**Arabidopsis thaliana At1g29660 – GDSL esterase/lipase At1g29660 [Q9C7N5]**

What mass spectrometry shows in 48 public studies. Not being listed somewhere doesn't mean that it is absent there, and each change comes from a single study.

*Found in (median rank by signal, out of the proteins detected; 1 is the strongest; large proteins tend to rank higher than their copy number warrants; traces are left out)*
• leaf trichomes [rank 37 of 940 (1 study)]
• leaf epidermis [rank 190 of 3700 (1 study)]
• leaf epidermis (Arabidopsis thaliana with Fusarium graminearum) [rank 210 of 3600 (1 study)]
• whole plant [rank 570 of 4600 (3 studies, 480 to 2200)]
• rosette [rank 520 of 3800 (3 studies, 500 to 690)]
• leaf [rank 500 of 2500 (15 studies, middle half 370 to 890)]
• shoot [rank 1000 of 4400 (5 studies, 710 to 2600)]
• seedling [rank 1400 of 4700 (15 studies, middle half 1000 to 1600)]
• seed [rank 2900 of 7800 (1 study)]

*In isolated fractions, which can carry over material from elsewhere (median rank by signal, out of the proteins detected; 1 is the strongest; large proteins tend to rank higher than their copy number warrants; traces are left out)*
• rosette, apoplast [rank 16 of 820 (1 study)]
• leaf apoplast, apoplastic fluid [rank 24 of 1400 (2 studies, 9 to 39)]
• leaf, apoplastic fluid [rank 47 of 1300 (1 study)]
• leaf apoplast, apoplastic fluid (Arabidopsis thaliana with Albugo candida) [rank 93 of 2000 (1 study)]
• leaf apoplast, apoplastic fluid (Arabidopsis thaliana with Albugo laibachii) [rank 98 of 2000 (1 study)]
• leaf, cell wall [rank 240 of 2300 (1 study)]
• leaf nuclei, nuclear extract [rank 470 of 1600 (1 study)]

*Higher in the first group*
• 24 h white light vs 0 h (etiolated), in whole seedlings of Arabidopsis thaliana Col-0 grown 3 days in the dark: 2.7x (n=3)
• 48 h white light vs 0 h (etiolated), in whole seedlings of Arabidopsis thaliana Col-0 grown 3 days in the dark: 4.4x (n=3)
• 72 h white light vs 0 h (etiolated), in whole seedlings of Arabidopsis thaliana Col-0 grown 3 days in the dark: 5.6x (n=3)
• 96 h white light vs 0 h (etiolated), in whole seedlings of Arabidopsis thaliana Col-0 grown 3 days in the dark: 6.7x (n=3)
• snap33-1 mutant vs wild type, in 12-day-old Arabidopsis thaliana seedlings: 2x (n=3)

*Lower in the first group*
• combined high light and chilling stress (72 h) vs control conditions, in Col-0, in rosette leaves of Arabidopsis thaliana Col-0 plants: 1.8x (n=3)
• iron deficiency vs control, in rosette leaves of hydroponically grown Arabidopsis thaliana Col-0 plants: 1.7x (n=4)
• cold acclimation vs non-acclimated, in apoplastic cell wall-associated proteins extracted with CaCl2 from rosettes of Arabidopsis thaliana accession Col-0: 2.1x (n=4)
• cold acclimation vs non-acclimated, in apoplastic cell wall-associated proteins extracted with CaCl2 from rosettes of Arabidopsis thaliana accession N14: 2x (n=4)
• clpc1 mutant vs wild type, in seedlings of Arabidopsis thaliana Col-0: 1.6x (n=3)
• gun1-101 clpc1 double mutant (20 days) vs wild type (11 days), in seedlings of Arabidopsis thaliana Col-0: 2.2x (n=3)
• rof1 rof2 double mutant vs wild type, both at 22 °C, in rof1 rof2 double mutant Arabidopsis thaliana seedlings vs wild-type Arabidopsis thaliana seedlings: 1.9x (n=3)
• var1-1 mutant vs wild type, under cold stress at 12 °C, in whole Arabidopsis thaliana plants: 3x (n=3)

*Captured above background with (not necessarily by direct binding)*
• M1-linked tetraubiquitin pull-down vs monoubiquitin, in pull-downs from leaves of four-week-old Arabidopsis thaliana plants 24 h after inoculation with Pseudomonas syringae pv. maculicola ES4326: quantified only in M1 chains (n=3)